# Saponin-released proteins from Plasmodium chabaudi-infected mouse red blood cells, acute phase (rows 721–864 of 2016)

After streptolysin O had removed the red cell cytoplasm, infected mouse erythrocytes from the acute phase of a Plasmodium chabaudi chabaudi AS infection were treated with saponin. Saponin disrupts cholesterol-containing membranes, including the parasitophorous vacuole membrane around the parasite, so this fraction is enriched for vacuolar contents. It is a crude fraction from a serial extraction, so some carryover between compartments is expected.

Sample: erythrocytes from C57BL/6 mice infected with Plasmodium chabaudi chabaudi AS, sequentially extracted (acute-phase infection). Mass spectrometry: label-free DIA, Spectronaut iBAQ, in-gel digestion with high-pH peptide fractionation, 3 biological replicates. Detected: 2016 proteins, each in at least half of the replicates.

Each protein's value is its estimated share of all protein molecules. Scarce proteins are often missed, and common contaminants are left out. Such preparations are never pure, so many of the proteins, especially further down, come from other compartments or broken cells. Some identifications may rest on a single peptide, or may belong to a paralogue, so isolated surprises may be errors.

syntaxin, putative (PCHAS_0901500) from Plasmodium chabaudi: 84 ppm; Small ribosomal subunit protein mS27 (Mrps27) from Mus musculus: 84 ppm, annotated in: cytoplasm and mitochondrion; FGFR1 oncogene partner 2 homolog (Fgfr1op2) from Mus musculus: 84 ppm, found in 2 of 3, annotated in: cytoplasm; NADH dehydrogenase [ubiquinone] 1 alpha subcomplex assembly factor 2 (Ndufaf2) from Mus musculus: 84 ppm, found in 2 of 3, annotated in: mitochondrion; Stress-induced-phosphoprotein 1 (Stip1) from Mus musculus: 83 ppm, annotated in: cytoplasm and nucleus; serine/threonine protein kinase, putative (PCHAS_0917900) from Plasmodium chabaudi: 82 ppm; Carbonyl reductase [NADPH] 2 (Cbr2) from Mus musculus: 82 ppm, annotated in: mitochondrion; Protein-L-isoaspartate(D-aspartate) O-methyltransferase (Pcmt1) from Mus musculus: 82 ppm, annotated in: cytoplasm and cytosol; LanC-like protein 2 (Lancl2) from Mus musculus: 81 ppm, annotated in: nucleus and cytoplasm; N-acetyltransferase, GNAT family, putative (PCHAS_0613500) from Plasmodium chabaudi: 81 ppm; Eukaryotic translation initiation factor 5 (Eif5) from Mus musculus: 81 ppm, annotated in: cytoplasm; Serine/threonine-protein phosphatase PP1-gamma catalytic subunit (Ppp1cc) from Mus musculus: 81 ppm, annotated in: cytoplasm and nucleus; 26S proteasome non-ATPase regulatory subunit 8 (Psmd8) from Mus musculus: 81 ppm; Stromal cell-derived factor 2-like protein 1 (Sdf2l1) from Mus musculus: 81 ppm, annotated in: endoplasmic reticulum; conserved Plasmodium protein, unknown function (PCHAS_0805000) from Plasmodium chabaudi: 80 ppm; Elongation factor 1-beta (Eef1b) from Mus musculus: 79 ppm, found in 2 of 3.
leucine--tRNA ligase, putative (PCHAS_1121200) from Plasmodium chabaudi: 79 ppm; Tyrosine--tRNA ligase, cytoplasmic (Yars1) from Mus musculus: 79 ppm, found in 2 of 3, annotated in: cytoplasm and nucleus; Aldehyde dehydrogenase X, mitochondrial (Aldh1b1) from Mus musculus: 79 ppm, found in 2 of 3, annotated in: mitochondrion; ATP-dependent RNA helicase DDX60, putative (PCHAS_0418900) from Plasmodium chabaudi: 79 ppm; Serine/threonine-protein phosphatase 2A activator (Ptpa) from Mus musculus: 79 ppm, annotated in: cytoplasm and nucleus; Eukaryotic translation initiation factor 3 subunit B (Eif3b) from Mus musculus: 79 ppm, annotated in: cytoplasm and stress granule; Ribosome-releasing factor 2, mitochondrial (Gfm2) from Mus musculus: 78 ppm, annotated in: mitochondrion; NIF3-like protein 1 (Nif3l1) from Mus musculus: 78 ppm, annotated in: cytoplasm and nucleus; peptidyl-prolyl cis-trans isomerase, putative (PCHAS_1021000) from Plasmodium chabaudi: 78 ppm; Transcriptional activator protein Pur-alpha (Pura) from Mus musculus: 77 ppm, annotated in: nucleus; 1-deoxy-D-xylulose 5-phosphate synthase, putative (PCHAS_1355600) from Plasmodium chabaudi: 77 ppm; Ras GTPase-activating protein-binding protein 1 (G3bp1) from Mus musculus: 77 ppm, annotated in: cytoplasm and cytosol; fam-a protein (PCHAS_0320500) from Plasmodium chabaudi: 77 ppm; rhoptry neck protein 4, putative (PCHAS_0912300) from Plasmodium chabaudi: 77 ppm; Eukaryotic translation initiation factor 2 subunit 2 (Eif2s2) from Mus musculus: 77 ppm, annotated in: cytoplasm and cytosol; Alpha-1-antitrypsin 1-4 (Serpina1d) from Mus musculus: 77 ppm, annotated in: secreted.
Porphobilinogen deaminase (Hmbs) from Mus musculus: 77 ppm, annotated in: cytoplasm and cytosol; Large ribosomal subunit protein eL29 (Rpl29) from Mus musculus: 76 ppm, found in 2 of 3, annotated in: cytoplasm; DNA-(apurinic or apyrimidinic site) lyase, putative (PCHAS_0405000) from Plasmodium chabaudi: 76 ppm, found in 2 of 3; Eukaryotic translation initiation factor 3 subunit H (Eif3h) from Mus musculus: 75 ppm, annotated in: cytoplasm; conserved protein, unknown function (PCHAS_1464300) from Plasmodium chabaudi: 75 ppm; Iron-sulfur cluster assembly 1 homolog, mitochondrial (Isca1) from Mus musculus: 75 ppm, annotated in: mitochondrion; conserved Plasmodium protein, unknown function (PCHAS_1422100) from Plasmodium chabaudi: 75 ppm; AP2 domain transcription factor AP2-I, putative (PCHAS_1206600) from Plasmodium chabaudi: 75 ppm; Ras suppressor protein 1 (Rsu1) from Mus musculus: 74 ppm; ATP-binding cassette sub-family E member 1 (Abce1) from Mus musculus: 74 ppm, annotated in: cytoplasm and mitochondrion; glutamine--tRNA ligase, putative (PCHAS_1351200) from Plasmodium chabaudi: 74 ppm; Endoplasmic reticulum transmembrane helix translocase (Atp13a1) from Mus musculus: 73 ppm, annotated in: endoplasmic reticulum; conserved Plasmodium protein, unknown function (PCHAS_1367900) from Plasmodium chabaudi: 72 ppm; Iron-sulfur cluster assembly enzyme ISCU (Iscu) from Mus musculus: 72 ppm, annotated in: mitochondrion; merozoite surface protein 4/5, putative (PCHAS_0306600) from Plasmodium chabaudi: 72 ppm; AP-1 complex subunit gamma, putative (PCHAS_1322500) from Plasmodium chabaudi: 72 ppm.
Tubulin beta-5 chain (Tubb5) from Mus musculus: 72 ppm, annotated in: cytoplasm and cytoskeleton; glutamate dehydrogenase, putative (PCHAS_1228900) from Plasmodium chabaudi: 72 ppm; phosphoglycerate mutase, putative (PCHAS_0409300) from Plasmodium chabaudi: 72 ppm; Propionyl-CoA carboxylase beta chain, mitochondrial (Pccb) from Mus musculus: 72 ppm, annotated in: mitochondrion; proteasome activator 28, putative (PCHAS_0809400) from Plasmodium chabaudi: 72 ppm; Small ribosomal subunit protein mS23 (Mrps23) from Mus musculus: 71 ppm, annotated in: mitochondrion; Endoplasmic reticulum aminopeptidase 1 (Erap1) from Mus musculus: 71 ppm, annotated in: endoplasmic reticulum; LMBR1 domain-containing protein, putative (PCHAS_1117100) from Plasmodium chabaudi: 71 ppm, found in 2 of 3; polyadenylate-binding protein-interacting protein 1, putative (PCHAS_0904700) from Plasmodium chabaudi: 71 ppm; Small ribosomal subunit protein eS24 (Rps24) from Mus musculus: 71 ppm, annotated in: cytoplasm and nucleus; RAS guanyl-releasing protein 2 (Rasgrp2) from Mus musculus: 70 ppm, found in 2 of 3, annotated in: cytoplasm and cytosol; Phosphatidylinositol-binding clathrin assembly protein (Picalm) from Mus musculus: 70 ppm, annotated in: cell membrane and membrane; Protein disulfide isomerase Creld2 (Creld2) from Mus musculus: 69 ppm, annotated in: endoplasmic reticulum; Serine/threonine-protein phosphatase 2A 65 kDa regulatory subunit A alpha isoform (Ppp2r1a) from Mus musculus: 69 ppm, annotated in: cytoplasm and nucleus; Thiosulfate sulfurtransferase (Tst) from Mus musculus: 69 ppm, annotated in: mitochondrion; Carbonyl reductase [NADPH] 1 (Cbr1) from Mus musculus: 69 ppm, annotated in: cytoplasm.
Tubulin alpha-8 chain (Tuba8) from Mus musculus: 68 ppm, found in 2 of 3, annotated in: cytoplasm and cytoskeleton; Receptor expression-enhancing protein 5 (Reep5) from Mus musculus: 68 ppm, found in 2 of 3, annotated in: endoplasmic reticulum and sarcoplasmic reticulum membrane; Small ribosomal subunit protein eS12 (Rps12) from Mus musculus: 68 ppm, found in 2 of 3, annotated in: nucleus and nucleolus; MYND-type zinc finger protein, putative (PCHAS_0101700) from Plasmodium chabaudi: 68 ppm; Staphylococcal nuclease domain-containing protein 1 (Snd1) from Mus musculus: 68 ppm, annotated in: cytoplasm and nucleus; Inositol monophosphatase 1 (Impa1) from Mus musculus: 67 ppm, annotated in: cytoplasm; Proteasome activator complex subunit 1 (Psme1) from Mus musculus: 67 ppm; Proteasomal ubiquitin receptor ADRM1 (Adrm1) from Mus musculus: 67 ppm, annotated in: cytoplasm and nucleus; Casein kinase I isoform gamma-2 (Csnk1g2) from Mus musculus: 67 ppm, found in 2 of 3, annotated in: cytoplasm and cell cortex; Acyl-coenzyme A thioesterase 8 (Acot8) from Mus musculus: 66 ppm, annotated in: peroxisome; ATP-dependent clpX-like chaperone, mitochondrial (Clpx) from Mus musculus: 66 ppm, annotated in: mitochondrion; Ras-related C3 botulinum toxin substrate 2 (Rac2) from Mus musculus: 66 ppm, annotated in: cytoplasm and membrane; Polymerase delta-interacting protein 2 (Poldip2) from Mus musculus: 66 ppm, annotated in: mitochondrion and nucleus; nucleoside transporter 4, putative (PCHAS_0208300) from Plasmodium chabaudi: 66 ppm; bifunctional farnesyl/geranylgeranyl diphosphate synthase, putative (PCHAS_0924600) from Plasmodium chabaudi: 66 ppm, found in 2 of 3; SNARE protein, putative (PCHAS_1244900) from Plasmodium chabaudi: 66 ppm.
3-hydroxyisobutyryl-CoA hydrolase, putative (PCHAS_1456700) from Plasmodium chabaudi: 66 ppm; Structural maintenance of chromosomes protein 2 (Smc2) from Mus musculus: 66 ppm, annotated in: nucleus and cytoplasm; eukaryotic translation initation factor 4 gamma, putative (PCHAS_1413200) from Plasmodium chabaudi: 65 ppm; fam-a protein (PCHAS_1467800) from Plasmodium chabaudi: 65 ppm; Phenylalanine--tRNA ligase beta subunit (Farsb) from Mus musculus: 65 ppm, annotated in: cytoplasm; Reticulon-3 (Rtn3) from Mus musculus: 65 ppm, annotated in: endoplasmic reticulum and Golgi; 3-oxoacyl-[acyl-carrier-protein] reductase (Cbr4) from Mus musculus: 65 ppm, annotated in: mitochondrion; Coronin-1C (Coro1c) from Mus musculus: 65 ppm, found in 2 of 3, annotated in: cell membrane and cell projection; Elongation factor Ts, mitochondrial (PC000299.03.0) from Plasmodium chabaudi: 65 ppm, annotated in: mitochondrion; valine--tRNA ligase, putative (PCHAS_1328900) from Plasmodium chabaudi: 65 ppm; Trifunctional purine biosynthetic protein adenosine-3 (Gart) from Mus musculus: 64 ppm; Eukaryotic translation initiation factor 3 subunit G (Eif3g) from Mus musculus: 64 ppm, annotated in: cytoplasm and nucleus; Palmitoyl-protein thioesterase ABHD10, mitochondrial (Abhd10) from Mus musculus: 64 ppm, found in 2 of 3, annotated in: mitochondrion; Histidine--tRNA ligase, mitochondrial (Hars2) from Mus musculus: 64 ppm, annotated in: mitochondrion; EMILIN-1 (Emilin1) from Mus musculus: 64 ppm, annotated in: secreted and extracellular space; phosducin-like protein 1, putative (PCHAS_1231800) from Plasmodium chabaudi: 64 ppm.
pyrroline-5-carboxylate reductase, putative (PCHAS_1133700) from Plasmodium chabaudi: 64 ppm; RNA-binding protein, putative (PCHAS_0402300) from Plasmodium chabaudi: 64 ppm, found in 2 of 3; Ubiquinone biosynthesis protein COQ9, mitochondrial (Coq9) from Mus musculus: 63 ppm, annotated in: mitochondrion; 26S proteasome non-ATPase regulatory subunit 4 (Psmd4) from Mus musculus: 63 ppm; Multiple inositol polyphosphate phosphatase 1 (Minpp1) from Mus musculus: 63 ppm, annotated in: endoplasmic reticulum and secreted; Transcriptional regulator protein Pur-beta (Purb) from Mus musculus: 63 ppm, annotated in: nucleus; copper transporter, putative (PCHAS_1306100) from Plasmodium chabaudi: 62 ppm; Large ribosomal subunit protein eL36 (Rpl36) from Mus musculus: 62 ppm, annotated in: cytoplasm and cytosol; 40S ribosomal protein S25, putative (PCHAS_1022800) from Plasmodium chabaudi: 62 ppm; 26S proteasome non-ATPase regulatory subunit 14 (Psmd14) from Mus musculus: 62 ppm; fam-a protein (PCHAS_0525400) from Plasmodium chabaudi: 62 ppm; CCA tRNA nucleotidyltransferase 1, mitochondrial (Trnt1) from Mus musculus: 62 ppm, annotated in: mitochondrion and cytoplasm; 26S proteasome non-ATPase regulatory subunit 7 (Psmd7) from Mus musculus: 62 ppm, found in 2 of 3; Gamma-glutamylcyclotransferase (Ggct) from Mus musculus: 61 ppm; glycine--tRNA ligase, putative (PCHAS_1023600) from Plasmodium chabaudi: 61 ppm; conserved protein, unknown function (PCHAS_1236100) from Plasmodium chabaudi: 61 ppm.
Acidic leucine-rich nuclear phosphoprotein 32 family member A (Anp32a) from Mus musculus: 61 ppm, found in 2 of 3, annotated in: nucleus and cytoplasm; DnaJ protein, putative (PCHAS_0707000) from Plasmodium chabaudi: 61 ppm; Carboxypeptidase A4 (Cpa4) from Mus musculus: 61 ppm, annotated in: secreted; 40S ribosomal protein S29, putative (PCHAS_0803700) from Plasmodium chabaudi: 61 ppm, found in 2 of 3; Adipocyte plasma membrane-associated protein (Apmap) from Mus musculus: 60 ppm, annotated in: membrane; Serine--tRNA ligase, cytoplasmic (Sars1) from Mus musculus: 60 ppm, annotated in: cytoplasm and nucleus; 26S proteasome regulatory subunit 8 (Psmc5) from Mus musculus: 59 ppm, annotated in: cytoplasm and nucleus; DnaJ protein, putative (PCHAS_1238600) from Plasmodium chabaudi: 59 ppm; peptide deformylase, putative (PCHAS_0809600) from Plasmodium chabaudi: 59 ppm; 28 kDa heat- and acid-stable phosphoprotein (Pdap1) from Mus musculus: 59 ppm, found in 2 of 3; DnaJ homolog subfamily C member 10 (Dnajc10) from Mus musculus: 59 ppm, found in 2 of 3, annotated in: endoplasmic reticulum; Putative hydrolase DDAH2 (Ddah2) from Mus musculus: 59 ppm, found in 2 of 3, annotated in: cytoplasm and mitochondrion; Delta-1-pyrroline-5-carboxylate dehydrogenase, mitochondrial (Aldh4a1) from Mus musculus: 59 ppm, annotated in: mitochondrion; 26S proteasome non-ATPase regulatory subunit 1 (Psmd1) from Mus musculus: 58 ppm, found in 2 of 3; methionine aminopeptidase 2, putative (PCHAS_1011100) from Plasmodium chabaudi: 58 ppm; DNA helicase 60, putative (PCHAS_1443900) from Plasmodium chabaudi: 58 ppm.
Niemann-Pick type C1-related protein, putative (PCHAS_0204300) from Plasmodium chabaudi: 58 ppm; glutamine-dependent NAD(+) synthetase, putative (PCHAS_0827800) from Plasmodium chabaudi: 58 ppm; Lysosomal Pro-X carboxypeptidase (Prcp) from Mus musculus: 58 ppm, found in 2 of 3, annotated in: lysosome; DnaJ homolog subfamily B member 4 (Dnajb4) from Mus musculus: 58 ppm, found in 2 of 3, annotated in: cytoplasm and cell membrane; Oxidoreductase NAD-binding domain-containing protein 1 (Oxnad1) from Mus musculus: 58 ppm; Tumor protein D54 (Tpd52l2) from Mus musculus: 57 ppm, found in 2 of 3; tryptophan--tRNA ligase, putative (PCHAS_1355300) from Plasmodium chabaudi: 57 ppm; U4/U6 small nuclear ribonucleoprotein PRP3, putative (PCHAS_1409700) from Plasmodium chabaudi: 57 ppm; ATP synthase mitochondrial F1 complex assembly factor 2 (Atpaf2) from Mus musculus: 57 ppm, found in 2 of 3, annotated in: mitochondrion; Cytoplasmic aconitate hydratase (Aco1) from Mus musculus: 57 ppm, annotated in: cytoplasm and cytosol; Receptor expression-enhancing protein 6 (Reep6) from Mus musculus: 57 ppm, annotated in: endoplasmic reticulum and cytoplasmic vesicle; Mammalian ependymin-related protein 1 (Epdr1) from Mus musculus: 56 ppm, found in 2 of 3, annotated in: lysosome and secreted; Histone-lysine N-methyltransferase PRDM16 (Prdm16) from Mus musculus: 56 ppm, found in 2 of 3, annotated in: nucleus and cytoplasm; Asparagine--tRNA ligase, cytoplasmic (Nars1) from Mus musculus: 56 ppm, annotated in: cytoplasm; clathrin light chain, putative (PCHAS_1010200) from Plasmodium chabaudi: 56 ppm; Prelamin-A/C (Lmna) from Mus musculus: 56 ppm, annotated in: nucleus and nucleoplasm.